# Mus musculus Phosphopantothenate--cysteine ligase (Ppcs)

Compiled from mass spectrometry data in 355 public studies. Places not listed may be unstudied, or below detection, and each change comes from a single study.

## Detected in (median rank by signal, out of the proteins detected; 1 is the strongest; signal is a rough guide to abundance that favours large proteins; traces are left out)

- pluripotent stem cells | rank 1000 of 7000 (1 study)
- proximal colon | rank 1300 of 5900 (1 study)
- kidney tubules | rank 1400 of 6100 (2 studies, 1300 to 1400)
- midbrain | rank 1400 of 5100 (1 study)
- brown adipose tissue | rank 1400 of 4600 (9 studies, middle half 1300 to 1900)
- distal colon | rank 1600 of 6000 (1 study)
- kidney | rank 1500 of 5100 (25 studies, middle half 1300 to 1700)
- liver | rank 1500 of 5100 (79 studies, middle half 1400 to 1800)
- gonadal adipose tissue | rank 1700 of 6400 (1 study)
- lens fiber cells | rank 1100 of 2300 (1 study)
- adipose tissue | rank 1900 of 6500 (1 study)
- ileum | rank 1900 of 6100 (1 study)
- intestine | rank 2100 of 7600 (3 studies, 1300 to 3800)
- cancer-associated fibroblasts | rank 1800 of 5500 (1 study)
- reticulocytes | rank 1100 of 1900 (1 study)
- subcutaneous adipose tissue | rank 2400 of 8700 (1 study)
- visceral adipose tissue | rank 2400 of 8700 (1 study)
- lens | rank 1400 of 3100 (2 studies, 1200 to 1700)
- nucleus pulposus | rank 1700 of 4300 (1 study)
- pancreas | rank 2300 of 7400 (2 studies, 2000 to 2700)
- C2C12 myotubes | rank 1600 of 3600 (1 study)
- Paneth cells | rank 1900 of 4600 (1 study)
- testis | rank 2100 of 5500 (8 studies, middle half 1700 to 2600)
- Hepa 1-6 cells | rank 2200 of 6100 (2 studies, 1200 to 3300)
- BV-2 cells | rank 2600 of 8100 (1 study)
- Paneth cells (Mus musculus with Salmonella enterica) | rank 2000 of 4600 (1 study)
- heart | rank 2000 of 4500 (19 studies, middle half 1900 to 2300)
- primary hepatocytes | rank 2100 of 4900 (2 studies, 1500 to 2700)
- sciatic nerve | rank 2400 of 6700 (4 studies, 1500 to 3800)
- glomeruli | rank 2900 of 9700 (1 study)
- left atrium | rank 2200 of 5300 (2 studies, 1400 to 2900)
- cultured microglia | rank 2500 of 7000 (1 study)
- spleen | rank 2500 of 7000 (10 studies, middle half 2500 to 3100)
- peripheral nerve | rank 1700 of 2900 (1 study)
- soleus muscle | rank 2100 of 4900 (4 studies, 1800 to 2600)
- lung neutrophils | rank 1900 of 3800 (1 study)
- glomerulus | rank 2200 of 5100 (4 studies, 1700 to 4400)
- N9 microglia | rank 2500 of 6300 (1 study)
- right atrium | rank 2300 of 5500 (2 studies, 1400 to 3200)
- B cells | rank 2600 of 6800 (2 studies, 2500 to 2600)
- colon epithelial cells | rank 2700 of 7300 (2 studies, 2600 to 2800)
- intestinal organoids | rank 2300 of 5300 (2 studies, 2100 to 2500)
- embryonic stem cells | rank 2300 of 5300 (19 studies, middle half 1900 to 2900)
- large intestine | rank 2700 of 7300 (1 study)
- reprogrammed hepatocytes | rank 2000 of 3800 (1 study)
- AML12 cells | rank 2500 of 5800 (2 studies, 2100 to 2800)
- heart left ventricle | rank 2300 of 5000 (3 studies, 1300 to 2500)
- gastrocnemius muscle | rank 2100 of 4300 (2 studies, 1300 to 3000)
- pancreatic epithelial cells | rank 2400 of 5400 (1 study)
- colon (Mus musculus with Citrobacter rodentium) | rank 2200 of 4700 (1 study)
- colon | rank 2600 of 6100 (6 studies, 2000 to 3200)
- cortical astrocytes | rank 2700 of 6500 (1 study)
- right ventricle | rank 2300 of 4900 (3 studies, 1400 to 2400)
- spinal cord stem cell cultures | rank 2900 of 7700 (1 study)
- cortical thymic epithelial cells | rank 1800 of 2900 (1 study)
- morula | rank 2200 of 4300 (2 studies, 2000 to 2400)
- left ventricle | rank 2400 of 4900 (4 studies, 1200 to 2800)
- pancreatic islets | rank 2900 of 7200 (4 studies, 2300 to 4800)
- somites | rank 3000 of 7500 (1 study)
- gastric epithelial cells | rank 2300 of 4400 (1 study)
- heart infarct border zone | rank 1900 of 2900 (1 study)
- anterior presomitic mesoderm | rank 3000 of 7500 (1 study)
- thymus | rank 3100 of 7900 (2 studies, 2200 to 4100)
- epididymal white adipose tissue | rank 2600 of 5500 (4 studies, 2200 to 3100)
- liver sinusoidal endothelial cells | rank 2900 of 6500 (1 study)
- Th17 cells | rank 2800 of 6000 (1 study)
- spinal cord neural stem cells | rank 2600 of 5400 (1 study)
- quadriceps muscle | rank 2500 of 4700 (2 studies, 2000 to 3000)
- posterior presomitic mesoderm | rank 3100 of 7400 (1 study)
- B16 cells | rank 2700 of 5600 (1 study)
- spleen B cells | rank 2800 of 5900 (2 studies, 2800 to 2900)
- activated splenocytes | rank 2600 of 5000 (1 study)
- pancreatic cancer organoids | rank 2600 of 5100 (1 study)
- small intestine | rank 2900 of 6000 (2 studies, 2200 to 3500)
- diaphragm | rank 2900 of 6100 (1 study)
- CD4+ T cells | rank 3100 of 7100 (6 studies, 1500 to 4100)
- skeletal muscle | rank 2500 of 4600 (3 studies, 1800 to 3500)
- C2C12 cells | rank 2900 of 6100 (2 studies, 2800 to 3000)
- cortex | rank 3100 of 6700 (1 study)
- kidney glomerulus | rank 3600 of 8800 (1 study)
- lung | rank 3100 of 6800 (10 studies, middle half 2500 to 3500)
- lung adenocarcinoma cells | rank 2800 of 5500 (1 study)
- subcutaneous white adipose tissue | rank 3000 of 6100 (3 studies, 2300 to 3100)
- Th2 cells | rank 3300 of 7200 (2 studies, 3000 to 3600)
- hepatocytes | rank 2400 of 3900 (5 studies, 890 to 3300)
- intestinal epithelial cells | rank 3300 of 7300 (1 study)
- muscle | rank 2300 of 3500 (1 study)
- granulosa cells | rank 2200 of 3200 (1 study)
- activated B cells | rank 3500 of 7800 (2 studies, 3100 to 3900)
- gastruloids | rank 2800 of 5000 (1 study)
- CD8+ T cells | rank 3400 of 7100 (6 studies, 1500 to 4000)
- small intestine epithelium | rank 2800 of 4900 (1 study)
- lung fibroblasts | rank 3400 of 7100 (1 study)
- marginal zone B cells | rank 2800 of 4900 (1 study)
- splenic marginal zone B cells | rank 2800 of 4900 (1 study)
- cardiomyocytes | rank 3100 of 5800 (2 studies, 2500 to 3700)
- natural killer cells | rank 2800 of 4600 (2 studies, 2500 to 3000)
- blastocyst | rank 3000 of 5200 (2 studies, 2800 to 3100)
- stomach | rank 3600 of 7700 (3 studies, 2000 to 3900)
- iKras PDAC cells | rank 3000 of 5100 (1 study)
- LLC cells | rank 3100 of 5500 (1 study)
- mini-oocytes | rank 3200 of 6000 (1 study)
- γδT17 cells | rank 3300 of 6100 (1 study)
- T-cell blasts | rank 2700 of 4100 (1 study)
- gonadal white adipocytes | rank 3700 of 7600 (1 study)
- thalamus | rank 4000 of 8800 (1 study)
- T cells | rank 3200 of 5700 (2 studies, 2100 to 4400)
- cecum | rank 2800 of 4200 (1 study)
- Ba/F3 cells | rank 3200 of 5300 (2 studies, 3000 to 3300)
- ovary | rank 3600 of 6900 (2 studies, 3100 to 4100)
- hypothalamus | rank 3600 of 6700 (4 studies, 3500 to 3800)
- E0771 cells | rank 3400 of 6000 (1 study)
- brain endothelial cells | rank 3700 of 7200 (1 study)
- LM3 cells | rank 3400 of 5800 (1 study)
- intestinal crypts | rank 2800 of 4100 (1 study)
- hippocampus | rank 3900 of 7300 (3 studies, 2800 to 4800)
- paw skin | rank 3800 of 6900 (2 studies, 3600 to 4000)
- splenic red pulp macrophages | rank 3700 of 6400 (1 study)
- neuroblastoma tumor | rank 4200 of 8200 (2 studies, 3900 to 4400)
- microglia | rank 3900 of 7000 (5 studies, 3300 to 4700)
- astrocytes | rank 3800 of 6800 (2 studies, 3500 to 4200)
- B16-F10 cells | rank 4000 of 7400 (1 study)
- calvarial osteoblasts | rank 3300 of 4800 (1 study)
- cerebellum | rank 3900 of 7000 (2 studies, 3800 to 4100)
- embryonic fibroblasts | rank 3900 of 6800 (8 studies, middle half 3500 to 4100)
- embryo | rank 3500 of 5400 (2 studies, 3400 to 3600)
- IMG microglial cells | rank 4200 of 7700 (2 studies, 4000 to 4400)
- cardiac outflow tract | rank 3800 of 6200 (1 study)
- brain | rank 4200 of 7500 (11 studies, middle half 3500 to 4600)
- cerebral cortex | rank 4200 of 7700 (2 studies)
- MH22a cells | rank 3800 of 6300 (1 study)
- skin fibroblasts | rank 3600 of 5400 (1 study)
- blood progenitor cells | rank 4400 of 8300 (1 study)
- podocytes | rank 4200 of 7400 (1 study)
- thoracic aorta | rank 4400 of 7900 (1 study)
- BMA3.1A7 cells | rank 3700 of 5500 (1 study)
- bone marrow | rank 4300 of 7600 (2 studies, 3000 to 5600)
- dorsal root ganglion | rank 4400 of 7900 (3 studies, 2700 to 5200)
- bone marrow-derived macrophages | rank 4000 of 6300 (5 studies, 3100 to 4900)
- immortalized bone marrow-derived macrophages | rank 4000 of 6300 (1 study)
- bone marrow inflammatory monocytes | rank 4100 of 6700 (1 study)
- NSC-34 cells | rank 4000 of 6300 (1 study)
- RAW264.7 cells | rank 4000 of 6200 (1 study)
- CGR8 cells | rank 3900 of 6000 (1 study)
- ML-1 cells | rank 4300 of 7100 (1 study)
- fibroblasts | rank 4600 of 7900 (1 study)
- spinal cord macrophages | rank 4700 of 8400 (1 study)
- lymph node T cells | rank 4300 of 7000 (1 study)
- pancreatic cancer cells | rank 4400 of 7100 (1 study)
- small cell lung cancer cells | rank 3900 of 5700 (1 study)
- primary neurons | rank 5000 of 9200 (1 study)
- prefrontal cortex | rank 4200 of 6300 (2 studies, 4100 to 4300)
- cytotoxic T cells | rank 4400 of 6800 (3 studies, 4100 to 4500)
- tenocytes | rank 4200 of 6200 (1 study)
- cortical neurons | rank 5000 of 8600 (1 study)
- hepatoma cells | rank 5100 of 8600 (1 study)
- forebrain | rank 4900 of 7600 (1 study)
- peritoneal macrophages | rank 4600 of 6800 (1 study)
- striatum | rank 4600 of 6700 (4 studies, 1800 to 5600)
- embryo head | rank 5100 of 7400 (1 study)

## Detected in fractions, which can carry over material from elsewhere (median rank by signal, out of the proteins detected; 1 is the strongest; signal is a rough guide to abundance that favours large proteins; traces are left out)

- gastrocnemius muscle, soluble fraction | rank 810 of 4300 (1 study)
- liver, cytoplasm | rank 1800 of 6600 (1 study)

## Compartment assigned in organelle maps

- cytosol | kidney, liver, E14TG2a cells

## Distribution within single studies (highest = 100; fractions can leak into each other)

- liver 100, kidney 88, brain 30
- cultured microglia 100, BV-2 cells 99, microglia 43
- kidney 100, liver 94, brain 37
- kidney 100, gonadal adipose tissue 71, liver 64, stomach 55, down to brain 23
- sciatic nerve 100, dorsal spinal cord 26, paw skin 25, dorsal root ganglion 22
- fractions of neural stem cells: cytosol 100, whole 55, nucleus 17

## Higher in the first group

- heterozygous Chchd10 mutant knock-in vs wild type, in heart tissue of mice: 1.7× (n=4)
- differentiated enterocyte-like state (Wnt inhibition with IWP-2) vs crypt-like state (Wnt stimulation with CHIR99021), in mini-gut organoids grown from mouse Lgr5+ intestinal stem cells in Matrigel: 2.4× (n=3)
- differentiated (Wnt inhibition, IWP-2) vs crypt-like (Wnt stimulation, CHIR99021), in mini-gut organoids grown in Matrigel from mouse Lgr5+ intestinal stem cells: 2.4× (n=3)
- ethanol vs untreated, in Bbs4 knockout cells, in mouse kidney medullary (KM) cells: quantified only in Bbs4 KO EtOH (n=3)
- lanifibranor (30 mg/kg, 21 days) vs vehicle, in liver of female Lal-/- (lysosomal acid lipase-deficient) mice: 2.6× (n=4)
- hepatocyte-specific Atg7 knockout vs control, in cytoplasmic fraction of livers from 3-month-old C57BL/6 mice: 2×
- IgE and IL-4 vs untreated, in cultured primary mouse mast cells: 1.6× (n=4)
- IL-4 and IL-33 vs untreated, in cultured primary mouse mast cells: 1.7× (n=4)
- IgE, IL-4 and IL-33 vs untreated, in cultured primary mouse mast cells: 2.1× (n=4)
- 4F mini-oocytes (day 21) vs in vivo fully grown oocytes, in oocyte-like cells (mini-oocytes) induced in culture from mouse embryonic stem cells vs fully grown oocytes collected from ovaries of mice: 1.5× (n=3)
- beta-cell Vps41 knockout vs floxed control, in pancreatic islets of female mice: 1.7× (n=3)
- 24 h 2D culture of primary hepatocytes vs whole liver, in primary hepatocytes isolated from liver of adult male C57BL/6NTac mice and 2D-cultured vs liver of adult male C57BL/6NTac mice: quantified only in Cultured 24 h (n=8)
- zygotene vs leptotene spermatocytes, in sorted male germ cells from mouse testis: 1.7× (n=3)
- 4 weeks vs 1 week of age, in spleen of C57BL/6J mice: 1.6× (n=10)
- cold (5 °C) vs thermoneutral (30 °C), 3 weeks, in subcutaneous white adipose tissue of male C57BL/6J mice: 2.4× (n=5)

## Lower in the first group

- high-fat diet vs normal chow diet, in interscapular brown adipose tissue of mice: 1.4× (n=4)
- CD3/CD28 stimulation for 48 h vs not stimulated, Foxk1 knockout, in CD8+ T cells from wild-type mice: 2.4× (n=4)
- wild-type C. rodentium-attached cells (6 dpi) vs uninfected, in EpCAM+ colonic epithelial cells sorted from distal colon of C57BL/6 mice: 1.7× (n=3)
- CRM12 C. rodentium-attached cells (6 dpi) vs uninfected, in EpCAM+ colonic epithelial cells sorted from distal colon of C57BL/6 mice: 1.8× (n=3)
- CYLD-deficient vs wild-type, day 4 of reprogramming, in mouse embryonic fibroblasts and early iPSC colonies during reprogramming with Yamanaka factors: 2.1× (n=3)
- 120 h vs 0 h, in mouse embryonic stem cell-derived gastruloids: 1.5× (n=3)
- AAV wild-type Rbm20 vs PBS, in wild-type mice, in hearts of mice: 1.5× (n=4)
- LPS (6 h) vs untreated, in immortalized mouse macrophages (wild type): 2.6× (n=3)
- wild-type Citrobacter rodentium infection vs uninfected, in intestinal epithelial cells isolated from the colon of mice: 1.3× (n=2)
- unilateral ureteral obstruction vs sham operation, in kidney of adult mice: 16× (n=5)
- p62 T352A knock-in vs p62 wild type, both with hepatocyte Atg7 knockout, in cytoplasmic fraction of livers from 3-month-old C57BL/6 mice: 1.8×
- long-acting glucagon analogue vs vehicle, chow diet, in liver of mice: 1.6× (n=4)
- long-acting glucagon analogue vs vehicle, wild type on high-fat diet, in liver of mice: 1.6× (n=4)
- Pkp2 conditional knockout vs control, in right ventricle of mice: 1.4× (n=5)

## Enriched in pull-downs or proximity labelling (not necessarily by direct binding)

- PROX1 pull-down vs IgG control, with benzonase, in benzonase-treated chromatin immunoprecipitates from formaldehyde-crosslinked liver of C57BL/6N mice: 5× (n=4)

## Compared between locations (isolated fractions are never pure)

- BFP-positive vs reporter-negative cells, in FACS-sorted cells from mouse embryonic stem cell-derived gastruloids: 2.1× higher (n=3)
- kidney vs brain, in Mus musculus: 2.9× higher (n=2)
- kidney vs brain, in Mus musculus: 2.6× higher (n=2)
- kidney vs liver, ZT4, in Mus musculus nuclear extract: 1.9× higher (n=3)
- liver vs brain, in Mus musculus: 3.3× higher (n=2)
- liver vs brain, in Mus musculus: 2.5× higher (n=2)
- lung vs liver, ZT7, in Mus musculus nuclear extract: 2.1× lower (n=3)
- lung vs liver, ZT10, in Mus musculus nuclear extract: 5× lower (n=3)
- nucleus vs cytosol, in mouse neural stem cells: 6.1× lower (n=4)
- right atrium vs right ventricle, in heart tissue of mice: 2× lower (n=3)
- exosomes vs parental cell lysate, in Mus musculus T-cell blasts: 15× higher (n=3)
- thymus vs spleen, in Mus musculus: 1.6× lower (n=3)